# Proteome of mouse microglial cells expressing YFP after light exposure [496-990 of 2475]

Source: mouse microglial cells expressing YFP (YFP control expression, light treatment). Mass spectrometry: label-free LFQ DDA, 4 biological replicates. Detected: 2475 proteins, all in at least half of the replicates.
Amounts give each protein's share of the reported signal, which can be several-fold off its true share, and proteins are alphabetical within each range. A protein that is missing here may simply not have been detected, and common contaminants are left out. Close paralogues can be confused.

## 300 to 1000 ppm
gene_name,name
Acsl4,Long-chain-fatty-acid--CoA ligase 4
Anxa1,Annexin A1
Asph,Aspartyl/asparaginyl beta-hydroxylase
Atp1b3,Sodium/potassium-transporting ATPase subunit beta-3
Bclaf1,Bcl-2-associated transcription factor 1
Cacybp,Calcyclin-binding protein
Calm3/Calm2/Calm1,Calmodulin-3
Capzb,F-actin-capping protein subunit beta
Cd9,CD9 antigen
Clic1,Chloride intracellular channel protein 1
Clpp,"ATP-dependent Clp protease proteolytic subunit, mitochondrial"
Cpsf6,Cleavage and polyadenylation specificity factor subunit 6
Ctsa,Lysosomal protective protein
Cyb5b,Cytochrome b5 type B
Ddb1,DNA damage-binding protein 1
Eif1a,Eukaryotic translation initiation factor 1A
Eif4e,Eukaryotic translation initiation factor 4E
Eps8,Epidermal growth factor receptor kinase substrate 8
Ero1a,ERO1-like protein alpha
EYFP,
Fabp3,"Fatty acid-binding protein, heart"
Fasn,Fatty acid synthase
Fh,"Fumarate hydratase, mitochondrial"
Ganab,Neutral alpha-glucosidase AB
Gls,"Glutaminase kidney isoform, mitochondrial"
Hnrnpa0,Heterogeneous nuclear ribonucleoprotein A0
Hnrnpd,Heterogeneous nuclear ribonucleoprotein D0
Hnrnph2,Heterogeneous nuclear ribonucleoprotein H2
Hnrnpl,Heterogeneous nuclear ribonucleoprotein L
Ide,Insulin-degrading enzyme
Llph,Protein LLP homolog
Lmnb1,Lamin-B1
Lonp1,"Lon protease homolog, mitochondrial"
Mars1,"Methionine--tRNA ligase, cytoplasmic"
Naa50,N-alpha-acetyltransferase 50
Nampt,Nicotinamide phosphoribosyltransferase
Nol7,U3 small nucleolar RNA-associated protein NOL7
Nop16,Nucleolar protein 16
Oat,"Ornithine aminotransferase, mitochondrial"
Paics,Bifunctional phosphoribosylaminoimidazole carboxylase/phosphoribosylaminoimidazole succinocarboxamide synthetase
Pds5b,Sister chromatid cohesion protein PDS5 homolog B
Pfkl,"ATP-dependent 6-phosphofructokinase, liver type"
Pnp,Purine nucleoside phosphorylase
Psma4,Proteasome subunit alpha type-4
Psmb8,Proteasome subunit beta type-8
Psmc2,26S proteasome regulatory subunit 7
Ptbp1,Polypyrimidine tract-binding protein 1
Rab11b/Rab11a,Ras-related protein Rab-11B
Rab1b,Ras-related protein Rab-1B
Rac1/Rac3,Ras-related C3 botulinum toxin substrate 1
Ralb,Ras-related protein Ral-B
Rbm25,RNA-binding protein 25
Rbm39,RNA-binding protein 39
Rhoa/Rhoc,Transforming protein RhoA
Rnpep,Aminopeptidase B
Rpl22l1,Ribosomal protein eL22-like 1
Rps19,Small ribosomal subunit protein eS19
Rrp12,RRP12-like protein
Ruvbl1,RuvB-like 1
S100a11,Protein S100-A11
Sae1,SUMO-activating enzyme subunit 1
Sars1,"Serine--tRNA ligase, cytoplasmic"
Sec61a1,Protein transport protein Sec61 subunit alpha isoform 1
Sf3b3,Splicing factor 3B subunit 3
Slc25a11,Mitochondrial 2-oxoglutarate/malate carrier protein
Slc3a2,Amino acid transporter heavy chain SLC3A2
Smarca5,SWI/SNF-related matrix-associated actin-dependent regulator of chromatin subfamily A member 5
Snd1,Staphylococcal nuclease domain-containing protein 1
Snrpd2,Small nuclear ribonucleoprotein Sm D2
Srp68,Signal recognition particle subunit SRP68
Srrm2,Serine/arginine repetitive matrix protein 2
Srsf10,Serine/arginine-rich splicing factor 10
Sumo1,Small ubiquitin-related modifier 1
Sun2,SUN domain-containing protein 2
Tfrc,Transferrin receptor protein 1
Timm44,Mitochondrial import inner membrane translocase subunit TIM44
Tmco1,Calcium load-activated calcium channel
Tnpo1,Transportin-1
Tpm3,Tropomyosin alpha-3 chain
Tsr1,Pre-rRNA-processing protein TSR1 homolog
Tut7,Terminal uridylyltransferase 7
Uqcrc1,"Cytochrome b-c1 complex subunit 1, mitochondrial"
Wdr43,WD repeat-containing protein 43
Ywhab,14-3-3 protein beta/alpha

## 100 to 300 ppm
gene_name,description
Aars1,"Alanine--tRNA ligase, cytoplasmic"
Abcf2,ATP-binding cassette sub-family F member 2
Abracl,Costars family protein ABRACL
Acin1,Apoptotic chromatin condensation inducer in the nucleus
Acly,ATP-citrate synthase
Acsl1,Long-chain-fatty-acid--CoA ligase 1
Actl6a,Actin-like protein 6A
Actn4,Alpha-actinin-4
Actr1b,Beta-centractin
Adk,Adenosine kinase
Ahcyl1,S-adenosylhomocysteine hydrolase-like protein 1
Aimp2,Aminoacyl tRNA synthase complex-interacting multifunctional protein 2
Akr1a1,Aldo-keto reductase family 1 member A1
Akr1b8,Aldose reductase-related protein 2
Aldh18a1,Delta-1-pyrroline-5-carboxylate synthase
Aldh9a1,4-trimethylaminobutyraldehyde dehydrogenase
Alyref,THO complex subunit 4
Ankfy1,Rabankyrin-5
Anln,Anillin
Anp32e,Acidic leucine-rich nuclear phosphoprotein 32 family member E
Anpep,Aminopeptidase N
Anxa3,Annexin A3
Ap1m1,AP-1 complex subunit mu-1
Ap2b1,AP-2 complex subunit beta
Ap2m1,AP-2 complex subunit mu
Api5,Apoptosis inhibitor 5
Aqr,RNA helicase aquarius
Arcn1,Coatomer subunit delta
Arf4,ADP-ribosylation factor 4
Arhgap1,Rho GTPase-activating protein 1
Arl1,ADP-ribosylation factor-like protein 1
Arpc3,Actin-related protein 2/3 complex subunit 3
Arpc5,Actin-related protein 2/3 complex subunit 5
Asl,Argininosuccinate lyase
Atp1a3,Sodium/potassium-transporting ATPase subunit alpha-3
Atp2b1,Plasma membrane calcium-transporting ATPase 1
Atp5mg,"ATP synthase F(0) complex subunit g, mitochondrial"
Atp5mk,"ATP synthase F(0) complex subunit k, mitochondrial"
Atp5po,"ATP synthase peripheral stalk subunit OSCP, mitochondrial"
Atp6ap1,V-type proton ATPase subunit S1
Atp6v1c1,V-type proton ATPase subunit C 1
Bcap31,B-cell receptor-associated protein 31
Blvrb,Flavin reductase (NADPH)
Bop1,Ribosome biogenesis protein BOP1
Bri3bp,BRI3-binding protein
Bsg,Basigin
Bub3,Mitotic checkpoint protein BUB3
Bzw2,eIF5-mimic protein 1
Cad,Multifunctional protein CAD
Capn2,Calpain-2 catalytic subunit
Capza1,F-actin-capping protein subunit alpha-1
Casp3,Caspase-3
Ccdc86,Coiled-coil domain-containing protein 86
Cd180,CD180 antigen
Cd63,CD63 antigen
Cdc37,Hsp90 co-chaperone Cdc37
Cdc42,Cell division control protein 42 homolog
Cdc5l,Cell division cycle 5-like protein
Cdkn2a,Tumor suppressor ARF
Cers2,Ceramide synthase 2
Cfdp1,Craniofacial development protein 1
Cherp,Calcium homeostasis endoplasmic reticulum protein
Chlsn,Cholesin
Clint1,Clathrin interactor 1
Colgalt1,Procollagen galactosyltransferase 1
Copa,Coatomer subunit alpha
Copb1,Coatomer subunit beta
Copb2,Coatomer subunit beta'
Copg1,Coatomer subunit gamma-1
Cops2,COP9 signalosome complex subunit 2
Cops3,COP9 signalosome complex subunit 3
Copz1,Coatomer subunit zeta-1
Cox5a,"Cytochrome c oxidase subunit 5A, mitochondrial"
Cox6c,Cytochrome c oxidase subunit 6C
Csde1,Cold shock domain-containing protein E1
Csnk2a1,Casein kinase II subunit alpha
Csnk2a2,Casein kinase II subunit alpha'
Ctps1,CTP synthase 1
Ctsk,Cathepsin K
Ctsz,Cathepsin Z
Cyb5r3,NADH-cytochrome b5 reductase 3
Cyba,Cytochrome b-245 light chain
Dad1,Dolichyl-diphosphooligosaccharide--protein glycosyltransferase subunit DAD1
Dcaf13,DDB1- and CUL4-associated factor 13
Ddx10,Probable ATP-dependent RNA helicase DDX10
Ddx19a,ATP-dependent RNA helicase DDX19A
Ddx27,Probable ATP-dependent RNA helicase DDX27
Ddx46,Probable ATP-dependent RNA helicase DDX46
Ddx47,Probable ATP-dependent RNA helicase DDX47
Ddx56,Probable ATP-dependent RNA helicase DDX56
Ddx6,Probable ATP-dependent RNA helicase DDX6
Denr,Density-regulated protein
Dhfr,Dihydrofolate reductase
Dimt1,Dimethyladenosine transferase
Dis3,Exosome complex exonuclease RRP44
Dlst,"Dihydrolipoyllysine-residue succinyltransferase component of 2-oxoglutarate dehydrogenase complex, mitochondrial"
Dnah8,Dynein axonemal heavy chain 8
Dnaja2,DnaJ homolog subfamily A member 2
Dnajb11,DnaJ homolog subfamily B member 11
Dnmt1,DNA (cytosine-5)-methyltransferase 1
Dnttip2,Deoxynucleotidyltransferase terminal-interacting protein 2
Dst,Dystonin
Dync1i2,Cytoplasmic dynein 1 intermediate chain 2
Dync1li1,Cytoplasmic dynein 1 light intermediate chain 1
Dynll1,"Dynein light chain 1, cytoplasmic"
Ech1,"Delta(3,5)-Delta(2,4)-dienoyl-CoA isomerase, mitochondrial"
Ehd1,EH domain-containing protein 1
Eif1,Eukaryotic translation initiation factor 1
Eif2a,Eukaryotic translation initiation factor 2A
Eif2b2,Translation initiation factor eIF2B subunit beta
Eif3f,Eukaryotic translation initiation factor 3 subunit F
Eif3k,Eukaryotic translation initiation factor 3 subunit K
Eif4g2,Eukaryotic translation initiation factor 4 gamma 2
Eif5,Eukaryotic translation initiation factor 5
Elavl1,ELAV-like protein 1
Elmo1,Engulfment and cell motility protein 1
Eno3,Beta-enolase
Enoph1,Enolase-phosphatase E1
Ergic1,Endoplasmic reticulum-Golgi intermediate compartment protein 1
Erh,Enhancer of rudimentary homolog
Erp29,Endoplasmic reticulum resident protein 29
Esf1,ESF1 homolog
Esyt1,Extended synaptotagmin-1
Exosc9,Exosome complex component RRP45
Fam162a,Protein FAM162A
Fam50a,Protein FAM50A
Farsb,Phenylalanine--tRNA ligase beta subunit
Fen1,Flap endonuclease 1
Fkbp3,Peptidyl-prolyl cis-trans isomerase FKBP3
Fkbp5,Peptidyl-prolyl cis-trans isomerase FKBP5
Flna,Filamin-A
Frg1,Protein FRG1
Ftsj3,pre-rRNA 2'-O-ribose RNA methyltransferase FTSJ3
Fus,RNA-binding protein FUS
Fyb1,FYN-binding protein 1
Gabarap/Gabarapl1,Gamma-aminobutyric acid receptor-associated protein
Galk1,Galactokinase
Galnt7,N-acetylgalactosaminyltransferase 7
Gba1,Lysosomal acid glucosylceramidase
Gcn1,Stalled ribosome sensor GCN1
Get3,ATPase GET3
Gfpt1,Glutamine--fructose-6-phosphate aminotransferase [isomerizing] 1
Gfus,GDP-L-fucose synthase
Gk,Glycerol kinase
Glud1,"Glutamate dehydrogenase 1, mitochondrial"
Gnb1,Guanine nucleotide-binding protein G(I)/G(S)/G(T) subunit beta-1
Gnl3,Guanine nucleotide-binding protein-like 3
Gpd2,"Glycerol-3-phosphate dehydrogenase, mitochondrial"
Gps1,COP9 signalosome complex subunit 1
Gsr,"Glutathione reductase, mitochondrial"
Gstm1,Glutathione S-transferase Mu 1
Gsto1,Glutathione S-transferase omega-1
Gtf2f1,General transcription factor IIF subunit 1
Gusb,Beta-glucuronidase
Gyg1,Glycogenin-1
H1-0,Histone H1.0
H2-D1/H2-L,"H-2 class I histocompatibility antigen, D-B alpha chain"
H2-K1,"H-2 class I histocompatibility antigen, K-B alpha chain"
Hadhb,"Trifunctional enzyme subunit beta, mitochondrial"
Hars1,"Histidine--tRNA ligase, cytoplasmic"
Hdac1,Histone deacetylase 1
Hdgf,Hepatoma-derived growth factor
Heatr3,HEAT repeat-containing protein 3
Hint1,Adenosine 5'-monophosphoramidase HINT1
Hk1,Hexokinase-1
Hmga2,High mobility group protein HMGI-C
Hmgb3,High mobility group protein B3
Hmox1,Heme oxygenase 1
Hnrnpll,Heterogeneous nuclear ribonucleoprotein L-like
Hpgds,Hematopoietic prostaglandin D synthase
Hsd17b10,3-hydroxyacyl-CoA dehydrogenase type-2
Hsph1,Heat shock protein 105 kDa
Huwe1,E3 ubiquitin-protein ligase HUWE1
Hyou1,Hypoxia up-regulated protein 1
Iars1,"Isoleucine--tRNA ligase, cytoplasmic"
Idh1,Isocitrate dehydrogenase [NADP] cytoplasmic
Idh3a,"Isocitrate dehydrogenase [NAD] subunit alpha, mitochondrial"
Idh3g,"Isocitrate dehydrogenase [NAD] subunit gamma 1, mitochondrial"
Ifi204,Interferon-activable protein 204
Igf2bp2,Insulin-like growth factor 2 mRNA-binding protein 2
Ilf2,Interleukin enhancer-binding factor 2
Irgm1,Immunity-related GTPase family M protein 1
Isg15,Ubiquitin-like protein ISG15
Isyna1,Inositol-3-phosphate synthase 1
Itgam,Integrin alpha-M
Kcnab2,Voltage-gated potassium channel subunit beta-2
Kif23,Kinesin-like protein KIF23
Krr1,KRR1 small subunit processome component homolog
Lap3,Cytosol aminopeptidase
Larp7,La-related protein 7
Lars1,"Leucine--tRNA ligase, cytoplasmic"
Lgmn,Legumain
Lig1,DNA ligase 1
Lman1,Protein ERGIC-53
Lnpep,Leucyl-cystinyl aminopeptidase
Lpl,Lipoprotein lipase
Lrpprc,"Leucine-rich PPR motif-containing protein, mitochondrial"
Lsm8,U6 snRNA-associated Sm-like protein LSm8
Lta4h,Leukotriene A-4 hydrolase
Luc7l,Putative RNA-binding protein Luc7-like 1
Luc7l2,Putative RNA-binding protein Luc7-like 2
Luc7l3,Luc7-like protein 3
M6pr,Cation-dependent mannose-6-phosphate receptor
Magoh/Magohb,Protein mago nashi homolog
Magt1,Dolichyl-diphosphooligosaccharide--protein glycosyltransferase subunit MAGT1
Mak16,Protein MAK16 homolog
Mapre1,Microtubule-associated protein RP/EB family member 1
Marchf5,E3 ubiquitin-protein ligase MARCHF5
Mcm4,DNA replication licensing factor MCM4
Mcm6,DNA replication licensing factor MCM6
Mcm7,DNA replication licensing factor MCM7
Mlkl,Mixed lineage kinase domain-like protein
Mogs,Mannosyl-oligosaccharide glucosidase
Mpc2,Mitochondrial pyruvate carrier 2
Mphosph10,U3 small nucleolar ribonucleoprotein protein MPP10
Mrpl2,Large ribosomal subunit protein uL2m
Mrpl45,Large ribosomal subunit protein mL45
Mtrex,Exosome RNA helicase MTR4
Mydgf,Myeloid-derived growth factor
Myl6,Myosin light polypeptide 6
Myo1e,Unconventional myosin-Ie
Myo1g,Unconventional myosin-Ig
Myo5a,Unconventional myosin-Va
Nasp,Nuclear autoantigenic sperm protein
Nat10,RNA cytidine acetyltransferase
Nceh1,Neutral cholesterol ester hydrolase 1
Ncf1,Neutrophil cytosol factor 1
Ncf2,Neutrophil cytosol factor 2
Ngdn,Neuroguidin
Nif3l1,NIF3-like protein 1
Nln,"Neurolysin, mitochondrial"
Nme1,Nucleoside diphosphate kinase A
Nmt1,Glycylpeptide N-tetradecanoyltransferase 1
Nol9,Polynucleotide 5'-hydroxyl-kinase NOL9
Nop14,Nucleolar protein 14
Nptn,Neuroplastin
Nras/Hras,GTPase NRas
Nsa2,Ribosome biogenesis protein NSA2 homolog
Nsf,Vesicle-fusing ATPase
Nsun2,RNA cytosine C(5)-methyltransferase NSUN2
Nt5c2,Cytosolic purine 5'-nucleotidase
Nudt5,ADP-sugar pyrophosphatase
Nup93,Nuclear pore complex protein Nup93
Oas1a,2'-5'-oligoadenylate synthase 1A
Oas3,2'-5'-oligoadenylate synthase 3
Ogdh,2-oxoglutarate dehydrogenase complex component E1
Osbpl8,Oxysterol-binding protein-related protein 8
Otub1,Ubiquitin thioesterase OTUB1
Pak1ip1,p21-activated protein kinase-interacting protein 1
Pbdc1,Protein PBDC1
Pdcd11,Protein RRP5 homolog
Pdha1,"Pyruvate dehydrogenase E1 component subunit alpha, somatic form, mitochondrial"
Pdhb,"Pyruvate dehydrogenase E1 component subunit beta, mitochondrial"
Pdia4,Protein disulfide-isomerase A4
Pdia6,Protein disulfide-isomerase A6
Pdxk,Pyridoxal kinase
Pebp1,Phosphatidylethanolamine-binding protein 1
Pes1,Pescadillo homolog
Pfas,Phosphoribosylformylglycinamidine synthase
Pgm1,Phosphoglucomutase-1
Pitpna,Phosphatidylinositol transfer protein alpha isoform
Pitrm1,"Presequence protease, mitochondrial"
Pla2g4a,Cytosolic phospholipase A2
Plcg2,"1-phosphatidylinositol 4,5-bisphosphate phosphodiesterase gamma-2"
Pld4,5'-3' exonuclease PLD4
Plec,Plectin
Plrg1,Pleiotropic regulator 1
Pmpcb,Mitochondrial-processing peptidase subunit beta
Ppa1,Inorganic pyrophosphatase
Ppan,Suppressor of SWI4 1 homolog
Ppid,Peptidyl-prolyl cis-trans isomerase D
Ppm1h,Protein phosphatase 1H
Ppp4c,Serine/threonine-protein phosphatase 4 catalytic subunit
Prdx3,"Thioredoxin-dependent peroxide reductase, mitochondrial"
Prdx6,Peroxiredoxin-6
Prep,Prolyl endopeptidase
Prkar2a,cAMP-dependent protein kinase type II-alpha regulatory subunit
Prpf3,U4/U6 small nuclear ribonucleoprotein Prp3
Prpf31,U4/U6 small nuclear ribonucleoprotein Prp31
Prpf40a,Pre-mRNA-processing factor 40 homolog A
Prpf8,Pre-mRNA-processing-splicing factor 8
Prps2,Ribose-phosphate pyrophosphokinase 2
Psma1,Proteasome subunit alpha type-1
Psmb2,Proteasome subunit beta type-2
Psmb5,Proteasome subunit beta type-5
Psmb7,Proteasome subunit beta type-7
Psmc4,26S proteasome regulatory subunit 6B
Psmc5,26S proteasome regulatory subunit 8
Psmd5,26S proteasome non-ATPase regulatory subunit 5
Psmd6,26S proteasome non-ATPase regulatory subunit 6
Psmd7,26S proteasome non-ATPase regulatory subunit 7
Psmd8,26S proteasome non-ATPase regulatory subunit 8
Psme2,Proteasome activator complex subunit 2
Psph,Phosphoserine phosphatase
Ptgr1,Prostaglandin reductase 1
Ptpa,Serine/threonine-protein phosphatase 2A activator
Ptprc,Receptor-type tyrosine-protein phosphatase C
Pum3,Pumilio homolog 3
Pwp1,Periodic tryptophan protein 1 homolog
Pycr2,Pyrroline-5-carboxylate reductase 2
Qars1,Glutamine--tRNA ligase
Qdpr,Dihydropteridine reductase
Rab2a/Rab2b,Ras-related protein Rab-2A
Rab35,Ras-related protein Rab-35
Rab8a,Ras-related protein Rab-8A
Rab8b,Ras-related protein Rab-8B
Rac2,Ras-related C3 botulinum toxin substrate 2
Rala,Ras-related protein Ral-A
Rbbp4,Histone-binding protein RBBP4
Rbm28,RNA-binding protein 28
Rbpj,Recombining binding protein suppressor of hairless
Rcc1,Regulator of chromosome condensation
Renbp,N-acylglucosamine 2-epimerase
Rer1,Protein RER1
Rfc1,Replication factor C subunit 1
Rnf213,E3 ubiquitin-protein ligase RNF213
Rpa1,Replication protein A 70 kDa DNA-binding subunit
Rpf2,Ribosome production factor 2 homolog
Rps21,Small ribosomal subunit protein eS21
Rps27l,Small ribosomal subunit protein eS27-like
Rps29,Small ribosomal subunit protein uS14
Rrp1,Ribosomal RNA processing protein 1 homolog A
Rrp1b,Ribosomal RNA processing protein 1 homolog B
Rrp8,Ribosomal RNA-processing protein 8
Rrp9,U3 small nucleolar RNA-interacting protein 2
Rrs1,Ribosome biogenesis regulatory protein homolog
Rtcb,RNA-splicing ligase RtcB homolog
Ruvbl2,RuvB-like 2
Samhd1,Deoxynucleoside triphosphate triphosphohydrolase SAMHD1
Sar1b,Small COPII coat GTPase SAR1B
Sbds,Ribosome maturation protein SBDS
Scamp3,Secretory carrier-associated membrane protein 3
Sec22b,Vesicle-trafficking protein SEC22b
Sec63,Translocation protein SEC63 homolog
Septin2,Septin-2
Septin7,Septin-7
Serbp1,SERPINE1 mRNA-binding protein 1
Serpinb1a,Leukocyte elastase inhibitor A
Sf3b1,Splicing factor 3B subunit 1
Sfxn1,Sideroflexin-1
Sgpl1,Sphingosine-1-phosphate lyase 1
Shmt1,"Serine hydroxymethyltransferase, cytosolic"
Siglec1,Sialoadhesin
Slc25a12,"Electrogenic aspartate/glutamate antiporter SLC25A12, mitochondrial"
Slc25a13,"Electrogenic aspartate/glutamate antiporter SLC25A13, mitochondrial"
Slc38a2,Sodium-coupled neutral amino acid symporter 2
Smc1a,Structural maintenance of chromosomes protein 1A
Snrnp200,U5 small nuclear ribonucleoprotein 200 kDa helicase
Snrnp40,U5 small nuclear ribonucleoprotein 40 kDa protein
Snrpb/Snrpn,Small nuclear ribonucleoprotein-associated protein B
Snx2,Sorting nexin-2
Sod1,Superoxide dismutase [Cu-Zn]
Sod2,"Superoxide dismutase [Mn], mitochondrial"
Spout1,28S rRNA (uridine-N(3))-methyltransferase
Srp14,Signal recognition particle 14 kDa protein
Srpk1,SRSF protein kinase 1
Srrt,Serrate RNA effector molecule homolog
Ssr1,Translocon-associated protein subunit alpha
Stap1,Signal-transducing adaptor protein 1
Stip1,Stress-induced-phosphoprotein 1
Stom,Stomatin
Stt3a,Dolichyl-diphosphooligosaccharide--protein glycosyltransferase subunit STT3A
Suclg1,"Succinate--CoA ligase [ADP/GDP-forming] subunit alpha, mitochondrial"
Sugt1,Protein SGT1 homolog
Surf4,Surfeit locus protein 4
Svil,Supervillin
Tapbp,Tapasin
Timeless,Protein timeless homolog
Tln1,Talin-1
Tm9sf4,Transmembrane 9 superfamily member 4
Tmed5,Transmembrane emp24 domain-containing protein 5
Tmed9,Transmembrane emp24 domain-containing protein 9
Tmem33,Transmembrane protein 33
Tmx1,Thioredoxin-related transmembrane protein 1
Tomm22,Mitochondrial import receptor subunit TOM22 homolog
Tomm40,Mitochondrial import receptor subunit TOM40 homolog
Top2a,DNA topoisomerase 2-alpha
Tp53,Cellular tumor antigen p53
Tpd52l2,Tumor protein D54
Tpp2,Tripeptidyl-peptidase 2
Tra2a,Transformer-2 protein homolog alpha
Trap1,"Heat shock protein 75 kDa, mitochondrial"
Trim28,Transcription intermediary factor 1-beta
Tsn,Translin
Tsnax,Translin-associated protein X
Twf2,Twinfilin-2
Txnl1,Thioredoxin-like protein 1
Uap1l1,UDP-N-acetylhexosamine pyrophosphorylase-like protein 1
Uba2,SUMO-activating enzyme subunit 2
Uggt1,UDP-glucose:glycoprotein glucosyltransferase 1
Ugp2,UTP--glucose-1-phosphate uridylyltransferase
Ugt1a7,UDP-glucuronosyltransferase 1A7
Uhrf1,E3 ubiquitin-protein ligase UHRF1
Umps,Uridine 5'-monophosphate synthase
Usp14,Ubiquitin carboxyl-terminal hydrolase 14
Utp11,Probable U3 small nucleolar RNA-associated protein 11
Utp4,U3 small nucleolar RNA-associated protein 4 homolog
Vav1,Proto-oncogene vav
Vcp,Transitional endoplasmic reticulum ATPase
Vps26a,Vacuolar protein sorting-associated protein 26A
Vps29,Vacuolar protein sorting-associated protein 29
Wars1,"Tryptophan--tRNA ligase, cytoplasmic"
Wdr18,WD repeat-containing protein 18
Wdr46,WD repeat-containing protein 46
Wdr77,Methylosome protein WDR77
Xpnpep1,Xaa-Pro aminopeptidase 1
Xpot,Exportin-T
Xrcc6,X-ray repair cross-complementing protein 6
Ywhah,14-3-3 protein eta
Zc3h15,Zinc finger CCCH domain-containing protein 15
Zmpste24,CAAX prenyl protease 1 homolog